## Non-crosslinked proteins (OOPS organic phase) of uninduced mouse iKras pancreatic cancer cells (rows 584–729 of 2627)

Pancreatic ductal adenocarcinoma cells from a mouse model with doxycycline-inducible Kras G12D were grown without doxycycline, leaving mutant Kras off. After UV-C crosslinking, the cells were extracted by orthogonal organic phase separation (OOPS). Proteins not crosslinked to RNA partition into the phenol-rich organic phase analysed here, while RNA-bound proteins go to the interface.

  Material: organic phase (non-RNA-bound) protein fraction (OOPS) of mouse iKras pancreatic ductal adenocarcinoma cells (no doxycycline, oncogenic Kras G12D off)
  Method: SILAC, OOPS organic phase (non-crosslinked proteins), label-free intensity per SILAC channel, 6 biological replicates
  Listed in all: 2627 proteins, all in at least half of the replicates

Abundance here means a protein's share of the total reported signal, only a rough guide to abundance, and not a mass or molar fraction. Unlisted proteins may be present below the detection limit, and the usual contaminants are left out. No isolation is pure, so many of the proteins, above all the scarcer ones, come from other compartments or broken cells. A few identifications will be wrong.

| Rank | Gene | Accession | Description | Abundance (ppm) | Seen in |
| --- | --- | --- | --- | --- | --- |
| 584 | Mcm2 | P97310 | DNA replication licensing factor MCM2 | 200 | 6/6 |
| 585 | Tufm | Q8BFR5 | Elongation factor Tu, mitochondrial | 200 | 6/6 |
| 586 | Farsa | Q8C0C7 | Phenylalanine--tRNA ligase alpha subunit | 200 | 6/6 |
| 587 | Rbmxl1 | Q91VM5 | RNA binding motif protein, X-linked-like-1 | 200 | 6/6 |
| 588 | Sdha | Q8K2B3 | Succinate dehydrogenase [ubiquinone] flavoprotein subunit, mitochondrial | 200 | 6/6 |
| 589 | Hmga1 | P17095 | High mobility group protein HMG-I/HMG-Y | 200 | 6/6 |
| 590 | Rps23 | P62267 | Small ribosomal subunit protein uS12 | 200 | 6/6 |
| 591 | Aifm1 | Q9Z0X1 | Apoptosis-inducing factor 1, mitochondrial | 200 | 6/6 |
| 592 | Cast | P51125 | Calpastatin | 200 | 6/6 |
| 593 | Ctsd | P18242 | Cathepsin D | 200 | 6/6 |
| 594 | Ubap2 | Q91VX2 | Ubiquitin-associated protein 2 | 200 | 6/6 |
| 595 | Fscn1 | Q61553 | Fascin | 200 | 5/6 |
| 596 | Serpinb6 | Q60854 | Serpin B6 | 200 | 6/6 |
| 597 | Uqcrc2 | Q9DB77 | Cytochrome b-c1 complex subunit 2, mitochondrial | 200 | 6/6 |
| 598 | Ube2v2 | Q9D2M8 | Ubiquitin-conjugating enzyme E2 variant 2 | 200 | 6/6 |
| 599 | Gars1 | Q9CZD3 | Glycine--tRNA ligase | 190 | 5/6 |
| 600 | Stub1 | Q9WUD1 | E3 ubiquitin-protein ligase CHIP | 190 | 5/6 |
| 601 | Ybx3 | Q9JKB3 | Y-box-binding protein 3 | 190 | 6/6 |
| 602 | Prrc2a | Q7TSC1 | Protein PRRC2A | 190 | 6/6 |
| 603 | Akr1b8 | P45377 | Aldose reductase-related protein 2 | 190 | 6/6 |
| 604 | Tuba4a | P68368 | Tubulin alpha-4A chain | 190 | 6/6 |
| 605 | Ubqln2 | Q9QZM0 | Ubiquilin-2 | 190 | 6/6 |
| 606 | Sf3b2 | Q3UJB0 | Splicing factor 3B subunit 2 | 190 | 6/6 |
| 607 | Actr1a | P61164 | Alpha-centractin | 190 | 6/6 |
| 608 | Ubqln4 | Q99NB8 | Ubiquilin-4 | 190 | 6/6 |
| 609 | Septin7 | O55131 | Septin-7 | 190 | 6/6 |
| 610 | Eif3b | Q8JZQ9 | Eukaryotic translation initiation factor 3 subunit B | 190 | 6/6 |
| 611 | Dap | Q91XC8 | Death-associated protein 1 | 190 | 4/6 |
| 612 | Eif3d | O70194 | Eukaryotic translation initiation factor 3 subunit D | 190 | 6/6 |
| 613 | Matr3 | Q8K310 | Matrin-3 | 190 | 6/6 |
| 614 | Wasf2 | Q8BH43 | Actin-binding protein WASF2 | 190 | 6/6 |
| 615 | Rap1b | Q99JI6 | Ras-related protein Rap-1b | 190 | 6/6 |
| 616 | Sf3b1 | Q99NB9 | Splicing factor 3B subunit 1 | 190 | 6/6 |
| 617 | Ube2m | P61082 | NEDD8-conjugating enzyme Ubc12 | 190 | 6/6 |
| 618 | Prep | Q9QUR6 | Prolyl endopeptidase | 190 | 3/6 |
| 619 | Atp5f1c | Q91VR2 | ATP synthase F(1) complex subunit gamma, mitochondrial | 190 | 6/6 |
| 620 | Uba52 | P62984 | Ubiquitin-ribosomal protein eL40 fusion protein | 190 | 4/6 |
| 621 | Immt | Q8CAQ8 | MICOS complex subunit Mic60 | 190 | 6/6 |
| 622 | Hist1h2bp/H2bc3/H2bc7/… | Q8CGP2 | Histone H2B type 1-P | 190 | 6/6 |
| 623 | Znrd2 | P56873 | Protein ZNRD2 | 190 | 5/6 |
| 624 | Lrpprc | Q6PB66 | Leucine-rich PPR motif-containing protein, mitochondrial | 190 | 6/6 |
| 625 | Khdrbs1 | Q60749 | KH domain-containing, RNA-binding, signal transduction-associated protein 1 | 190 | 6/6 |
| 626 | Shtn1 | Q8K2Q9 | Shootin-1 | 190 | 6/6 |
| 627 | Septin11 | Q8C1B7 | Septin-11 | 180 | 6/6 |
| 628 | Hars1 | Q61035 | Histidine--tRNA ligase, cytoplasmic | 180 | 6/6 |
| 629 | Xpnpep1 | Q6P1B1 | Xaa-Pro aminopeptidase 1 | 180 | 6/6 |
| 630 | Ddx1 | Q91VR5 | ATP-dependent RNA helicase DDX1 | 180 | 6/6 |
| 631 | Palmd | Q9JHU2 | Palmdelphin | 180 | 4/6 |
| 632 | Mthfd1 | Q922D8 | C-1-tetrahydrofolate synthase, cytoplasmic | 180 | 6/6 |
| 633 | Ranbp3 | Q9CT10 | Ran-binding protein 3 | 180 | 6/6 |
| 634 | Cox4i1 | P19783 | Cytochrome c oxidase subunit 4 isoform 1, mitochondrial | 180 | 6/6 |
| 635 | Cyb5r3 | Q9DCN2 | NADH-cytochrome b5 reductase 3 | 180 | 6/6 |
| 636 | Mbnl1 | Q9JKP5 | Muscleblind-like protein 1 | 180 | 6/6 |
| 637 | Acot7 | Q91V12 | Cytosolic acyl coenzyme A thioester hydrolase | 180 | 6/6 |
| 638 | Psmc1 | P62192 | 26S proteasome regulatory subunit 4 | 180 | 6/6 |
| 639 | Ttll12 | Q3UDE2 | Tubulin--tyrosine ligase-like protein 12 | 180 | 6/6 |
| 640 | Rab11b/Rab11a | P46638 | Ras-related protein Rab-11B | 180 | 5/6 |
| 641 | Eif6 | O55135 | Eukaryotic translation initiation factor 6 | 180 | 6/6 |
| 642 | Atox1 | O08997 | Copper transport protein ATOX1 | 180 | 5/6 |
| 643 | Cbx3 | P23198 | Chromobox protein homolog 3 | 180 | 6/6 |
| 644 | Tax1bp3 | Q9DBG9 | Tax1-binding protein 3 | 180 | 6/6 |
| 645 | Pfas | Q5SUR0 | Phosphoribosylformylglycinamidine synthase | 180 | 6/6 |
| 646 | Psme1 | P97371 | Proteasome activator complex subunit 1 | 180 | 6/6 |
| 647 | Pdia4 | P08003 | Protein disulfide-isomerase A4 | 180 | 6/6 |
| 648 | Rab7a | P51150 | Ras-related protein Rab-7a | 170 | 5/6 |
| 649 | Lsm5 | P62322 | U6 snRNA-associated Sm-like protein LSm5 | 170 | 6/6 |
| 650 | Atp6v1b2 | P62814 | V-type proton ATPase subunit B, brain isoform | 170 | 6/6 |
| 651 | H1-0 | P10922 | Histone H1.0 | 170 | 5/6 |
| 652 | Fhl3 | Q9R059 | Four and a half LIM domains protein 3 | 170 | 6/6 |
| 653 | Colgalt1 | Q8K297 | Procollagen galactosyltransferase 1 | 170 | 6/6 |
| 654 | Banf1 | O54962 | Barrier-to-autointegration factor | 170 | 6/6 |
| 655 | Dpf2 | Q61103 | Zinc finger protein ubi-d4 | 170 | 6/6 |
| 656 | Atp5f1d | Q9D3D9 | ATP synthase F(1) complex subunit delta, mitochondrial | 170 | 6/6 |
| 657 | Jup | Q02257 | Junction plakoglobin | 170 | 6/6 |
| 658 | Ndufs4 | Q9CXZ1 | NADH dehydrogenase [ubiquinone] iron-sulfur protein 4, mitochondrial | 170 | 4/6 |
| 659 | Cobll1 | Q3UMF0 | Cordon-bleu protein-like 1 | 170 | 6/6 |
| 660 | Pgls | Q9CQ60 | 6-phosphogluconolactonase | 170 | 6/6 |
| 661 | Csrp2 | P97314 | Cysteine and glycine-rich protein 2 | 170 | 6/6 |
| 662 | Wipf2 | Q6PEV3 | WAS/WASL-interacting protein family member 2 | 170 | 6/6 |
| 663 | Sumo2/Sumo3 | P61957 | Small ubiquitin-related modifier 2 | 170 | 6/6 |
| 664 | Atp6v1a | P50516 | V-type proton ATPase catalytic subunit A | 170 | 6/6 |
| 665 | Scp2 | P32020 | Sterol carrier protein 2 | 170 | 6/6 |
| 666 | Pfkl | P12382 | ATP-dependent 6-phosphofructokinase, liver type | 170 | 6/6 |
| 667 | Fam136a | Q9CR98 | Protein FAM136A | 170 | 5/6 |
| 668 | Acot9/Acot10 | Q9R0X4 | Acyl-coenzyme A thioesterase 9, mitochondrial | 170 | 6/6 |
| 669 | Chmp1b1 | Q99LU0 | Charged multivesicular body protein 1B1 | 160 | 4/6 |
| 670 | Rpl31 | P62900 | Large ribosomal subunit protein eL31 | 160 | 6/6 |
| 671 | Ppib | P24369 | Peptidyl-prolyl cis-trans isomerase B | 160 | 5/6 |
| 672 | Hsd17b10 | O08756 | 3-hydroxyacyl-CoA dehydrogenase type-2 | 160 | 6/6 |
| 673 | Sf3a3 | Q9D554 | Splicing factor 3A subunit 3 | 160 | 6/6 |
| 674 | Ssb | P32067 | Lupus La protein homolog | 160 | 6/6 |
| 675 | Psma2 | P49722 | Proteasome subunit alpha type-2 | 160 | 6/6 |
| 676 | Arf1 | P84078 | ADP-ribosylation factor 1 | 160 | 3/6 |
| 677 | Myef2 | Q8C854 | Myelin expression factor 2 | 160 | 6/6 |
| 678 | Nup153 | E9Q3G8 | Nuclear pore complex protein Nup153 | 160 | 6/6 |
| 679 | Chtop | Q9CY57 | Chromatin target of PRMT1 protein | 160 | 5/6 |
| 680 | Snx5 | Q9D8U8 | Sorting nexin-5 | 160 | 6/6 |
| 681 | Smarce1 | O54941 | SWI/SNF-related matrix-associated actin-dependent regulator of chromatin subfamily E member 1 | 160 | 6/6 |
| 682 | Maoa | Q64133 | Amine oxidase [flavin-containing] A | 160 | 4/6 |
| 683 | Lonp1 | Q8CGK3 | Lon protease homolog, mitochondrial | 160 | 3/6 |
| 684 | Arpc2 | Q9CVB6 | Actin-related protein 2/3 complex subunit 2 | 160 | 6/6 |
| 685 | Fhl2 | O70433 | Four and a half LIM domains protein 2 | 160 | 6/6 |
| 686 | Rab6b/Rab6a | P61294 | Ras-related protein Rab-6B | 160 | 3/6 |
| 687 | Cox6a1 | P43024 | Cytochrome c oxidase subunit 6A1, mitochondrial | 160 | 6/6 |
| 688 | Ddb1 | Q3U1J4 | DNA damage-binding protein 1 | 150 | 6/6 |
| 689 | Niban2 | Q8R1F1 | Protein Niban 2 | 150 | 3/6 |
| 690 | Dbn1 | Q9QXS6 | Drebrin | 150 | 6/6 |
| 691 | Acin1 | Q9JIX8 | Apoptotic chromatin condensation inducer in the nucleus | 150 | 6/6 |
| 692 | Cyb5a | P56395 | Cytochrome b5 | 150 | 6/6 |
| 693 | Sfr1 | Q8BP27 | Swi5-dependent recombination DNA repair protein 1 homolog | 150 | 6/6 |
| 694 | Eif3g | Q9Z1D1 | Eukaryotic translation initiation factor 3 subunit G | 150 | 6/6 |
| 695 | Otub1 | Q7TQI3 | Ubiquitin thioesterase OTUB1 | 150 | 6/6 |
| 696 | Echs1 | Q8BH95 | Enoyl-CoA hydratase, mitochondrial | 150 | 6/6 |
| 697 | Chd4 | Q6PDQ2 | Chromodomain-helicase-DNA-binding protein 4 | 150 | 6/6 |
| 698 | Macroh2a1 | Q9QZQ8 | Core histone macro-H2A.1 | 150 | 6/6 |
| 699 | Acadm | P45952 | Medium-chain specific acyl-CoA dehydrogenase, mitochondrial | 150 | 6/6 |
| 700 | Npepps | Q11011 | Puromycin-sensitive aminopeptidase | 150 | 6/6 |
| 701 | Rpn2 | Q9DBG6 | Dolichyl-diphosphooligosaccharide--protein glycosyltransferase subunit 2 | 150 | 6/6 |
| 702 | Elob | P62869 | Elongin-B | 150 | 6/6 |
| 703 | Rpl30 | P62889 | Large ribosomal subunit protein eL30 | 150 | 4/6 |
| 704 | Rsl1d1 | Q8BVY0 | Ribosomal L1 domain-containing protein 1 | 150 | 6/6 |
| 705 | Arpc3 | Q9JM76 | Actin-related protein 2/3 complex subunit 3 | 150 | 6/6 |
| 706 | Vasp | P70460 | Vasodilator-stimulated phosphoprotein | 150 | 6/6 |
| 707 | Misp | Q9D279 | Mitotic interactor and substrate of PLK1 | 150 | 6/6 |
| 708 | Spr | Q64105 | Sepiapterin reductase | 150 | 6/6 |
| 709 | Rpl22 | P67984 | Large ribosomal subunit protein eL22 | 150 | 5/6 |
| 710 | Znf706 | Q9D115 | Zinc finger protein 706 | 150 | 5/6 |
| 711 | Irf2bp2 | E9Q1P8 | Interferon regulatory factor 2-binding protein 2 | 140 | 6/6 |
| 712 | Ewsr1 | Q61545 | RNA-binding protein EWS | 140 | 6/6 |
| 713 | Ppid | Q9CR16 | Peptidyl-prolyl cis-trans isomerase D | 140 | 6/6 |
| 714 | Eci1 | P42125 | Enoyl-CoA delta isomerase 1, mitochondrial | 140 | 6/6 |
| 715 | G6pdx | Q00612 | Glucose-6-phosphate 1-dehydrogenase X | 140 | 6/6 |
| 716 | Basp1 | Q91XV3 | Brain acid soluble protein 1 | 140 | 6/6 |
| 717 | Sec31a | Q3UPL0 | Protein transport protein Sec31A | 140 | 6/6 |
| 718 | Safb | D3YXK2 | Scaffold attachment factor B1 | 140 | 6/6 |
| 719 | Srprb | P47758 | Signal recognition particle receptor subunit beta | 140 | 6/6 |
| 720 | Psap | Q61207 | Prosaposin | 140 | 4/6 |
| 721 | Slk | O54988 | STE20-like serine/threonine-protein kinase | 140 | 6/6 |
| 722 | Ap2b1 | Q9DBG3 | AP-2 complex subunit beta | 140 | 6/6 |
| 723 | Xrn2 | Q9DBR1 | 5'-3' exoribonuclease 2 | 140 | 6/6 |
| 724 | Fubp1 | Q91WJ8 | Far upstream element-binding protein 1 | 140 | 6/6 |
| 725 | Gss | P51855 | Glutathione synthetase | 140 | 6/6 |
| 726 | Cnpy4 | Q8BQ47 | Protein canopy homolog 4 | 140 | 6/6 |
| 727 | Capza2 | P47754 | F-actin-capping protein subunit alpha-2 | 140 | 6/6 |
| 728 | Scamp3 | O35609 | Secretory carrier-associated membrane protein 3 | 140 | 6/6 |
| 729 | Ppp1r7 | Q3UM45 | Protein phosphatase 1 regulatory subunit 7 | 140 | 6/6 |